Mus musculus Mrpl11 – Large ribosomal subunit protein uL11m [Q9CQF0]

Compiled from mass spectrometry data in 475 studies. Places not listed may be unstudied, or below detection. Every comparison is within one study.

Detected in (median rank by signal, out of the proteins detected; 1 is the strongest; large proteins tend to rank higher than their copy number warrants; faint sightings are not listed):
- hepatoma cells | no. 610 of 8600 (1 study)
- colon epithelium (Mus musculus with Citrobacter rodentium) | no. 680 of 6300 (1 study)
- cardiomyocytes | no. 810 of 5800 (2 studies, 680 to 950)
- pancreatic cancer organoids | no. 800 of 5100 (1 study)
- intestinal epithelial cells | no. 960 of 7300 (1 study)
- kidney tubules | no. 950 of 6100 (2 studies, 920 to 980)
- KPK cells | no. 780 of 3700 (1 study)
- CGR8 cells | no. 1000 of 6000 (1 study)
- KP-1 cells | no. 820 of 3600 (1 study)
- 3T3-L1 adipocytes | no. 770 of 3000 (1 study)
- intestine | no. 1300 of 7600 (3 studies, 1100 to 2800)
- hepatocytes | no. 1200 of 6600 (3 studies, 720 to 1700)
- B16-F10 cells | no. 1300 of 7400 (1 study)
- left ventricle | no. 1100 of 4800 (5 studies, 880 to 1400)
- muscle-tendon junction | no. 940 of 3400 (1 study)
- B16 cells | no. 1200 of 5600 (1 study)
- LLC cells | no. 1200 of 5500 (1 study)
- heart left ventricle | no. 1100 of 4200 (5 studies, 1000 to 1400)
- brown adipose tissue | no. 1100 of 4500 (10 studies, middle half 950 to 1500)
- NSC-34 cells | no. 1400 of 6300 (1 study)
- right ventricle | no. 1200 of 4900 (3 studies, 860 to 1300)
- spinal cord neural stem cells | no. 1300 of 5400 (1 study)
- small intestine epithelium | no. 1200 of 4200 (2 studies, 1000 to 1400)
- N9 microglia | no. 1500 of 6300 (1 study)
- quadriceps muscle | no. 1200 of 4200 (2 studies, 1200 to 1300)
- small cell lung cancer cells | no. 1500 of 5700 (1 study)
- skeletal muscle | no. 1200 of 3700 (9 studies, middle half 1000 to 1800)
- adipose tissue | no. 1600 of 6500 (1 study)
- intestinal crypts | no. 1200 of 3800 (2 studies, 330 to 2100)
- pluripotent stem cells | no. 1700 of 7000 (1 study)
- jejunum | no. 1600 of 6700 (2 studies, 1500 to 1800)
- heart | no. 1300 of 4200 (24 studies, middle half 790 to 1700)
- skeletal muscle fibers | no. 870 of 1800 (1 study)
- kidney | no. 1600 of 5700 (19 studies, middle half 1200 to 2400)
- MEF cells | no. 1500 of 5100 (1 study)
- mIMCD-3 cells | no. 1500 of 5100 (2 studies, 1400 to 1500)
- left atrium | no. 1500 of 5300 (2 studies, 1400 to 1600)
- Neuro-2a cells | no. 1700 of 6900 (3 studies, 1600 to 2000)
- right atrium | no. 1600 of 5500 (2 studies, 1300 to 1800)
- gastric epithelial cells | no. 1400 of 4400 (1 study)
- diaphragm | no. 1700 of 6100 (1 study)
- hematopoietic progenitor cells | no. 1800 of 6600 (1 study)
- lymph node T cells | no. 1800 of 7000 (1 study)
- AML12 cells | no. 1700 of 5800 (2 studies)
- primary myoblasts | no. 1600 of 5000 (2 studies)
- muscle | no. 1300 of 3500 (1 study)
- kidney medullary cells | no. 1500 of 4200 (1 study)
- cancer-associated fibroblasts | no. 1700 of 5500 (1 study)
- C2C12 myotubes | no. 1700 of 5300 (2 studies, 960 to 2500)
- dorsal root ganglion | no. 2100 of 7900 (3 studies, 2000 to 2200)
- Y1 cells | no. 1400 of 3400 (1 study)
- fibroblasts | no. 1900 of 6400 (2 studies, 1800 to 2100)
- colon epithelial cells | no. 1900 of 5800 (4 studies, 760 to 3200)
- CD8+ T cells | no. 2100 of 6700 (11 studies, middle half 1600 to 2700)
- embryonic stem cells | no. 1800 of 5000 (24 studies, middle half 1700 to 2200)
- oocytes | no. 1800 of 4800 (2 studies, 1300 to 2200)
- primary neurons | no. 2400 of 9200 (1 study)
- Hoxb8-derived macrophages | no. 1800 of 5100 (2 studies, 1600 to 2000)
- small intestine | no. 2000 of 6000 (2 studies, 1700 to 2300)
- intestinal organoids | no. 1900 of 5300 (2 studies, 1500 to 2200)
- B cells | no. 2000 of 6000 (3 studies, 1900 to 3200)
- Purkinje cells | no. 1300 of 2600 (1 study)
- preCFU-E bone marrow progenitors | no. 1800 of 4400 (1 study)
- LM3 cells | no. 2000 of 5800 (1 study)
- cytotoxic T cells | no. 2200 of 6600 (5 studies, 1500 to 4100)
- fetal liver HSPCs | no. 1700 of 3800 (1 study)
- spinal cord stem cell cultures | no. 1900 of 4900 (1 study)
- primary hepatocytes | no. 1900 of 4900 (2 studies, 1800 to 2000)
- dentate gyrus | no. 1900 of 4700 (1 study)
- liver | no. 2000 of 5200 (70 studies, middle half 1600 to 2400)
- J774A.1 cells | no. 2100 of 5900 (1 study)
- colon crypt stem cells | no. 1100 of 1600 (1 study)
- tenocytes | no. 2200 of 6200 (1 study)
- colon absorptive progenitor cells | no. 1100 of 1600 (1 study)
- blood progenitor cells | no. 2500 of 8300 (1 study)
- brainstem | no. 2000 of 5000 (2 studies, 1600 to 2400)
- neural stem cells | no. 2300 of 6500 (2 studies, 1900 to 2700)
- head | no. 2200 of 5800 (1 study)
- somites | no. 2500 of 7500 (1 study)
- activated B cells | no. 2500 of 7800 (2 studies, 2100 to 3000)
- BV-2 cells | no. 2300 of 6200 (3 studies, 1700 to 2800)
- mast cells | no. 2300 of 6600 (1 study)
- embryo head | no. 2500 of 7400 (1 study)
- soleus muscle | no. 2000 of 4900 (4 studies, 1400 to 2600)
- microglia | no. 2500 of 7400 (2 studies, 1600 to 3500)
- heart infarct border zone | no. 1600 of 2900 (1 study)
- neuroblastoma tumor | no. 2700 of 8200 (2 studies, 2200 to 3100)
- Th2 cells | no. 2500 of 7200 (2 studies, 2400 to 2600)
- Hepa 1-6 cells | no. 2300 of 6100 (2 studies, 1700 to 3000)
- glomerulus | no. 2100 of 5100 (4 studies, 1300 to 3000)
- RAW264.7 cells | no. 2200 of 5300 (3 studies, 1200 to 2500)
- CD4+ T cells | no. 2500 of 7100 (6 studies, 1500 to 3400)
- immortalized bone marrow-derived macrophages | no. 2000 of 4400 (5 studies, 1400 to 3200)
- anterior presomitic mesoderm | no. 2600 of 7500 (1 study)
- gonadal white adipocytes | no. 2700 of 7600 (1 study)
- posterior presomitic mesoderm | no. 2700 of 7400 (1 study)
- TtT/GF cells | no. 1400 of 2000 (1 study)
- muscle satellite cells | no. 1600 of 2700 (1 study)
- cecal submucosal edema | no. 1400 of 2100 (1 study)
- macrophages | no. 2300 of 5500 (2 studies, 2100 to 2600)
- bEnd.3 cells | no. 2300 of 5300 (2 studies, 1800 to 2800)
- spleen | no. 2600 of 6800 (10 studies, middle half 2300 to 3800)
- splenic red pulp macrophages | no. 2600 of 6400 (1 study)
- embryonic fibroblasts | no. 2600 of 6400 (19 studies, middle half 2100 to 3000)
- cortical neurons | no. 2500 of 5800 (6 studies, 1700 to 3300)
- thymus | no. 2900 of 7800 (3 studies, 2100 to 3900)
- immortalized macrophages | no. 1900 of 3400 (2 studies, 940 to 2900)
- ML-1 cells | no. 2700 of 7000 (1 study)
- cultured hippocampal neurons | no. 2200 of 4400 (1 study)
- preosteoclasts | no. 2500 of 5600 (1 study)
- spermatogonia | no. 2500 of 5900 (2 studies, 1400 to 3600)
- colon | no. 3000 of 8200 (4 studies, 2500 to 3700)
- muscle stem cells | no. 2500 of 5900 (2 studies, 2100 to 3000)
- cortical astrocytes | no. 2700 of 6500 (1 study)
- Th17 cells | no. 2600 of 6000 (1 study)
- pancreatic cancer cells | no. 2900 of 7100 (1 study)
- activated splenocytes | no. 2400 of 5000 (1 study)
- stomach | no. 3000 of 7700 (3 studies, 1400 to 3800)
- NIH-3T3 cells | no. 2500 of 5300 (6 studies, 1900 to 3300)
- IMG microglial cells | no. 3000 of 7700 (2 studies, 2600 to 3400)
- tendon | no. 2100 of 3600 (1 study)
- BMA3.1A7 cells | no. 2600 of 5500 (1 study)
- gastrocnemius muscle | no. 2200 of 3800 (4 studies, 1300 to 2400)
- marginal zone B cells | no. 2500 of 4900 (1 study)
- splenic marginal zone B cells | no. 2500 of 4900 (1 study)
- bone marrow-derived macrophages | no. 2800 of 6200 (7 studies, 1800 to 3400)
- spleen B cells | no. 2700 of 5900 (2 studies, 2500 to 3000)
- embryo | no. 2600 of 5400 (2 studies, 2100 to 3200)
- bone marrow pro/pre-B cells | no. 2300 of 4200 (1 study)
- hippocampal neurons | no. 3100 of 7300 (2 studies)
- MH22a cells | no. 2900 of 6300 (1 study)
- brain | no. 2800 of 6100 (21 studies, middle half 2400 to 3400)
- cardiac outflow tract | no. 2900 of 6200 (1 study)
- proximal colon | no. 2800 of 5900 (1 study)
- gastruloids | no. 2600 of 5000 (1 study)
- tibialis anterior muscle | no. 2000 of 3000 (1 study)
- blastocyst | no. 2400 of 4400 (3 studies, 1300 to 2800)
- E0771 cells | no. 2800 of 6000 (1 study)
- sciatic nerve | no. 3000 of 6800 (2 studies, 1100 to 4900)
- liver-recruited macrophages | no. 2500 of 4600 (1 study)
- peritoneal macrophages | no. 3100 of 6800 (1 study)
- reprogrammed hepatocytes | no. 2300 of 3800 (1 study)
- skin fibroblasts | no. 2700 of 5400 (1 study)
- MutuDC cells | no. 3000 of 6400 (1 study)
- Pfa1 cells | no. 2400 of 4100 (1 study)
- iKras PDAC cells | no. 2700 of 5100 (1 study)
- striatum | no. 3100 of 6700 (4 studies, 2800 to 3800)
- cultured microglia | no. 3200 of 7000 (1 study)
- retinal progenitor cells | no. 2600 of 4700 (1 study)
- distal colon | no. 2900 of 6000 (1 study)
- preMegE bone marrow progenitors | no. 2500 of 4200 (1 study)
- ovary | no. 3200 of 6900 (2 studies, 2700 to 3600)
- lung fibroblasts | no. 3200 of 7100 (1 study)
- hippocampus | no. 2900 of 5700 (14 studies, middle half 2700 to 3500)
- thalamus | no. 3700 of 8800 (1 study)
- subcutaneous white adipose tissue | no. 3200 of 6900 (2 studies, 3200 to 3300)
- T-cell blasts | no. 2500 of 4100 (1 study)
- lung tumor | no. 2800 of 5000 (2 studies, 2500 to 3000)
- bone marrow inflammatory monocytes | no. 3200 of 6700 (1 study)
- bone marrow monocytes | no. 2500 of 4100 (1 study)
- osteoclasts | no. 2400 of 3400 (1 study)
- submandibular gland | no. 2500 of 3900 (1 study)
- prefrontal cortex | no. 3200 of 6200 (3 studies, 2100 to 4000)
- GT1-7 cells | no. 2500 of 3700 (1 study)
- ileum | no. 3200 of 6100 (1 study)
- sublingual gland | no. 2600 of 3900 (1 study)
- round spermatids | no. 3500 of 7000 (1 study)
- T cells | no. 3300 of 6100 (3 studies, 1600 to 4100)
- pancreatic islets | no. 3900 of 8500 (2 studies, 3300 to 4400)
- Hoxb8 progenitor cells | no. 2900 of 4800 (1 study)
- embryonic cerebral cortex | no. 3300 of 6200 (2 studies, 3100 to 3500)
- cerebral cortex | no. 3500 of 6900 (6 studies, 2300 to 4500)
- lung | no. 3900 of 8400 (3 studies, 2000 to 5300)
- CLU177 cells | no. 2800 of 4100 (1 study)
- peritoneal exudate cells | no. 3000 of 4700 (1 study)
- cortical cultures | no. 2800 of 4200 (1 study)
- hypothalamus | no. 3700 of 7100 (2 studies, 3400 to 4000)
- large intestine | no. 3700 of 7300 (1 study)
- frontal cortex | no. 2800 of 4200 (1 study)
- cerebellum | no. 3600 of 6700 (4 studies, 2800 to 4400)
- epididymal white adipose tissue | no. 3400 of 6100 (2 studies, 2500 to 4400)
- γδT17 cells | no. 3500 of 6100 (1 study)
- lung adenocarcinoma cells | no. 3400 of 5500 (1 study)
- Ba/F3 cells | no. 3400 of 5700 (1 study)
- olfactory bulb | no. 3300 of 5200 (2 studies, 2300 to 4300)
- testis | no. 4000 of 7800 (4 studies, 2200 to 4200)
- cortical neurons (Mus musculus with West Nile virus) | no. 3200 of 4800 (1 study)
- mini-oocytes | no. 3600 of 6000 (1 study)
- forebrain excitatory neurons | no. 3200 of 4700 (1 study)
- bone marrow | no. 4100 of 7600 (2 studies, 3900 to 4400)
- C2C12 cells | no. 3800 of 6100 (2 studies, 3300 to 4300)
- subcutaneous adipose tissue | no. 4600 of 8700 (1 study)
- pelvis | no. 3800 of 6100 (1 study)
- pancreas | no. 4300 of 7400 (2 studies, 3700 to 4900)
- kidney glomerulus | no. 4700 of 8800 (1 study)
- blood myeloid cells | no. 3900 of 6000 (1 study)
- femur | no. 4000 of 6200 (1 study)
- visceral adipose tissue | no. 4700 of 8700 (1 study)
- thoracic aorta | no. 4500 of 7900 (1 study)
- MIN6 cells | no. 4700 of 8300 (1 study)
- AML cells | no. 3900 of 5600 (1 study)
- spermatocytes | no. 4400 of 7000 (1 study)
- retina | no. 4100 of 6100 (3 studies, 2300 to 4500)
- gonadal adipose tissue | no. 4300 of 6400 (1 study)
- spinal cord macrophages | no. 5200 of 8400 (1 study)
- forebrain | no. 5100 of 7600 (1 study)
- glomeruli | no. 6000 of 9700 (1 study)
- mammary xenograft tumor (Homo sapiens with Mus musculus) | no. 5600 of 8100 (1 study)

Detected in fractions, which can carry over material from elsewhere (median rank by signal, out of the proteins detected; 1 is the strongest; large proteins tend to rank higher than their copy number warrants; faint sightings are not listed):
- brown adipose tissue, mitochondria | no. 370 of 2900 (2 studies, 320 to 420)
- macrophages, ribosomes | no. 260 of 1400 (1 study)
- neocortex, 80S ribosomes | no. 410 of 2200 (1 study)
- heart, mitochondria | no. 360 of 1300 (3 studies, 190 to 440)
- small intestinal epithelial cells, membranes | no. 940 of 6400 (1 study)
- brown adipocytes, mitochondria | no. 750 of 3200 (1 study)
- hepatic stellate cells, membranes | no. 830 of 3900 (1 study)
- embryonic stem cells, nucleus | no. 1200 of 6700 (1 study)
- brain and spinal cord, myelin | no. 950 of 4400 (1 study)
- heart, decellularized extracellular matrix | no. 780 of 2600 (1 study)
- GT1-7 cells, mitochondria | no. 1000 of 3400 (1 study)
- heart left ventricle, soluble fraction | no. 1100 of 3800 (1 study)
- mesothelial cells, membranes | no. 1400 of 6000 (1 study)
- heart, membranes | no. 1300 of 4900 (1 study)
- liver, cytoplasm | no. 1800 of 6600 (1 study)
- bone marrow, membranes | no. 2300 of 8500 (1 study)

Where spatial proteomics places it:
- mitochondrion | cortical neurons, primary neurons, liver, E14TG2a cells

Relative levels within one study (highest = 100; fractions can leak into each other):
- left ventricle 100, right ventricle 86, left atrium 55, right atrium 46
- kidney 100, lung 41, thymus 30, spleen 24
- blastocyst 100, morula 34, 8-cell embryo 23, late 1-cell embryo 22, down to 4-cell embryo 17
- BV-2 cells 100, cultured microglia 21, microglia 4
- kidney 100, liver 88, brain 54
- small intestine 100, heart 89, kidney 78, liver 71, down to lung 22
- sciatic nerve 100, dorsal root ganglion 43, dorsal spinal cord 15, paw skin 10
- fractions of 4T1 cells: blebbisomes 100, motile vesicles 96, 2800 g pellet 8, large extracellular vesicles 3

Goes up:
- primary B cells from mouse lymph nodes, activated in culture | LPS + IL-4 stimulation vs naive | 2.2× (n=3)
- primary B cells from mouse lymph nodes | activated vs naive | 1.6× (n=3)
- CD19+ B cells sorted from lymph nodes of adult C57BL/6 mice | LPS and IL-4 (24 h) vs naive | 1.8× (n=3)
- B cells purified from lymph nodes of adult C57BL/6 mice | anti-CD40 + IL-4 (40 h) vs naive | 1.8× (n=3)
- B cells purified from lymph nodes of adult C57BL/6 mice | anti-IgM (40 h) vs naive | 2× (n=3)
- B cells purified from lymph nodes of adult C57BL/6 mice | anti-IgM + anti-CD40 (40 h) vs naive | 2.3× (n=3)
- B cells purified from lymph nodes of adult C57BL/6 mice | anti-IgM + anti-CD40 + IL-4 (40 h) vs naive | 2.2× (n=3)
- B cells purified from lymph nodes of adult C57BL/6 mice | anti-IgM + IL-4 (40 h) vs naive | 2.1× (n=3)
- CD8+ T cells from wild-type mice | CD3/CD28 stimulation for 48 h vs not stimulated, Foxk1 knockout | 1.9× (n=4)
- mouse embryonic fibroblasts and early iPSC colonies during reprogramming with Yamanaka factors | CYLD-deficient vs wild-type, day 3 of reprogramming | 1.5× (n=3)
- mouse embryonic fibroblasts and early iPSC colonies during reprogramming with Yamanaka factors | CYLD-deficient vs wild-type, day 4 of reprogramming | 1.8× (n=3)
- gastrocnemius muscle of adult male mice | COX10 knockout vs wild type | 6.1× (n=3)
- Percoll-purified mitochondria from hearts of mice | Lrpprc knockout vs control | 1.8× (n=3)
- Percoll-purified mitochondria from hearts of mice | Lrpprc knockout vs control at 7 weeks of age | 1.5× (n=4)
- mouse HL-1 cardiomyocyte cells | hypoxia (10% O2) 48 h vs normoxia | 3.2× (n=3)
- immortalized mouse macrophages (wild type) | LPS (6 h) vs untreated | 2.1× (n=3)
- immortalized mouse macrophages (wild type) | LPS (24 h) vs untreated | 1.5× (n=3)
- immortalized mouse macrophages with CRISPR MARCKS knockout | LPS (6 h) vs untreated, in MARCKS knockout cells | 1.9× (n=3)
- liver of mice | liver-specific Lonp1 knockout vs wild type | 2.5× (n=3)
- oocyte-like cells (mini-oocytes) induced in culture from mouse embryonic stem cells vs fully grown oocytes collected from ovaries of mice | 4F mini-oocytes (day 21) vs in vivo fully grown oocytes | 2.1× (n=3)
- oocyte-like cells (mini-oocytes) induced in culture from mouse embryonic stem cells vs fully grown oocytes collected from ovaries of mice | 8F mini-oocytes (day 21) vs in vivo fully grown oocytes | 2.7× (n=3)
- pancreatic islets of female mice | beta-cell Vps41 knockout vs floxed control | 1.5× (n=3)
- primary hepatocytes isolated from liver of adult male C57BL/6NTac mice and 2D-cultured vs liver of adult male C57BL/6NTac mice | 24 h 2D culture of primary hepatocytes vs whole liver | 1.5× (n=8)
- subcutaneous white adipose tissue of male C57BL/6J mice | cold (5 °C) vs thermoneutral (30 °C), 3 weeks | 2.7× (n=5)

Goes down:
- primary B cells from mouse lymph nodes | MYCi361 vs untreated, both activated | 1.5× (n=3)
- crude mitochondrial fraction from brown adipose tissue of adult mice | cold (6 °C) for 24 h vs thermoneutrality (30 °C) | 1.6× (n=3)
- interscapular brown adipose tissue of mice | high-fat diet vs normal chow diet | 1.4× (n=4)
- mouse embryonic fibroblasts | 1.5 mM IMT (48 h) vs untreated control | quantified only in control siRNA (n=4)
- ZFP143-FKBP knock-in E14 mouse embryonic stem cells | dTAG-V1 (24 h) vs DMSO | 2.1× (n=4)
- ultrapure mitochondria isolated from hearts of 17-week-old mice | Ssbp1 knockout vs control | 2.2× (n=5)
- NP-40 soluble fraction of left ventricles of 14-17 week old mice | Rbm20 R636Q knock-in vs wild type | 1.4× (n=6)
- left ventricular heart tissue of mice with cardiomyocyte-selective Rhot1/2 deletion or controls | cardiomyocyte Rhot1/2 knockout vs control, at 4 weeks of age | 1.4× (n=6)
- immortalized bone-marrow-derived macrophages from mice | transfected Kdo2-lipid A (1 ng/mL, 24 h) vs untreated | 1.8× (n=3)
- immortalized bone-marrow-derived macrophages from mice | Pam3CSK4 priming then transfected Kdo2-lipid A vs untreated | 3.4× (n=3)
- immortalized bone-marrow-derived macrophages from mice | Pam3CSK4 priming then transfected lipid IVa vs untreated | 8.4× (n=3)
- kidney of adult mice | unilateral ureteral obstruction vs sham operation | quantified only in Sham (n=5)
- liver tissue of adult male C57BL/6N mice on a high-fat diet | IMT vs vehicle, both on a high-fat diet | 3.5× (n=3)
- ultrapure mitochondria isolated from liver of adult male C57BL/6N mice on a chow diet | IMT vs vehicle, both on a chow diet | 8.8× (n=3)
- ultrapure mitochondria isolated from liver of adult male C57BL/6N mice on a high-fat diet | IMT vs vehicle, both on a high-fat diet | 9.7× (n=3)
- whole lung of C57BL/6 mice | old (24 months) vs young (3 months) | quantified only in young (n=4)
- mouse macrophages in culture | Neisseria OMVs (50 µg/mL, 24 h) vs PBS | 1.6× (n=3)
- matrix vesicles isolated from extracellular matrix of MC3T3-E1 mouse osteoblast cultures | day 21 vs day 7 of osteogenic differentiation | 1.4× (n=3)
- mouse NIH-3T3 fibroblasts | valinomycin vs vehicle | quantified only in DMSO control (n=3)
- oocytes isolated from mouse ovaries | postnatal day 5 vs day 2 | 1.6× (n=6)
- oocytes isolated from mouse ovaries | postnatal day 15 vs day 10 | 2.4× (n=6)

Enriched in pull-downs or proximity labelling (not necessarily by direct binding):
- anti-DBT immunoprecipitates from heart lysates of mice | DBT antibody IP vs IgG IP, wild-type mice | quantified only in DBT IP WT (n=3)
- co-immunoprecipitations from mouse N2A cells expressing HA-tagged human SFPQ variants or empty vector | altSFPQ pull-down vs empty vector | 2.1× (n=4)

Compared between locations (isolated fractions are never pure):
- extracellular vesicles from mouse 4T1 breast cancer cells | MoVes vs large EVs | 33× higher (n=3)
- Mus musculus | dorsal spinal cord vs dorsal root ganglia | 2.8× lower (n=6)
- Mus musculus mitochondria | kidney vs liver | 4× higher (n=5)
- Mus musculus | kidney vs brain | 1.8× higher (n=2)
- Mus musculus nuclear extract | kidney vs liver, ZT7 | 1.5× higher (n=3)
- heart tissue of mice | left atrium vs left ventricle | 1.8× lower (n=3)
- Mus musculus | Lgr5-high cells vs Lgr5-low cells | 2.1× lower (n=12)
- Mus musculus | liver vs brain | 1.6× higher (n=2)
- Mus musculus | lung vs kidney | 2.8× lower (n=3)
- Mus musculus nuclear extract | lung vs liver, ZT10 | 5.2× lower (n=3)
- Mus musculus | preCFU-E vs preMegE, both wild type | 1.9× higher (n=3)
- heart tissue of mice | right atrium vs right ventricle | 1.9× lower (n=3)
- soleus muscle of mice, dissected into parts | tendon vs central muscle | 4.8× lower (n=4)
- soleus muscle of mice, dissected into parts | tendon vs muscle-tendon junction | 3.3× lower (n=4)